== 3-Hydroxyhexanoylcarnitine ==

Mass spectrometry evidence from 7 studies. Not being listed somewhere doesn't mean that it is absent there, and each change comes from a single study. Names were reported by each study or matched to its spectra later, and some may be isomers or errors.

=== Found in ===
- skeletal muscle (Bos taurus); 2 studies
- right ventricle (Rattus norvegicus); 2 studies
- blood plasma (Mus musculus); 1 study
- blood plasma (Mus musculus with Plasmodium chabaudi); 1 study
- heart (Mus musculus); 1 study
- blood serum (Mus musculus); 1 study